## AIFM3 Apoptosis-inducing factor 3 in Homo sapiens

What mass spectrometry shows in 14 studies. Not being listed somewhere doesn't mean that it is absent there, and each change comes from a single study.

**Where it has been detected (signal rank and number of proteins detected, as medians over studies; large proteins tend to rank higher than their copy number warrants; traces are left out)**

* prefrontal cortex	no. 1500 of 8500 (1 study)
* white matter	no. 2300 of 6900 (1 study)
* IMR-32 cells	no. 1600 of 3200 (1 study)
* occipital cortex	no. 1900 of 3800 (1 study)
* olfactory bulb	no. 2000 of 3300 (1 study)
* CA1 region of hippocampus	no. 2600 of 5300 (1 study)
* perirhinal cortex	no. 2500 of 4900 (1 study)
* brainstem	no. 2300 of 4000 (1 study)
* sensorimotor cortex	no. 2200 of 3200 (1 study)
* cerebral cortex	no. 3300 of 6200 (2 studies, 3200 to 3400)
* temporal lobe	no. 2600 of 3800 (1 study)
* temporal cortex	no. 3600 of 5300 (1 study)

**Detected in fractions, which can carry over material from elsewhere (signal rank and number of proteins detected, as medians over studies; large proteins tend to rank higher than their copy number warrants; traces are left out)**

* angular gyrus, sarkosyl-insoluble fraction	no. 1700 of 7500 (1 study)

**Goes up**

* cisplatin-resistant vs cisplatin-sensitive [human MDA-MB-231 triple-negative breast cancer cells]: 1.5x (n=3)
* semantic dementia vs non-demented controls [laser-microdissected grey matter of temporal cortex from human post-mortem brain]: 1.7x (n=22)

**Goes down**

* development group (neonates and infants) vs children and adults [brain microvessels isolated from post-mortem human cortex]: 3.6x (n=10)

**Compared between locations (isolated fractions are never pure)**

* isolated cerebral vessels vs bulk cortical tissue [cortical brain tissue of healthy adult humans]: 3.1x lower (n=4)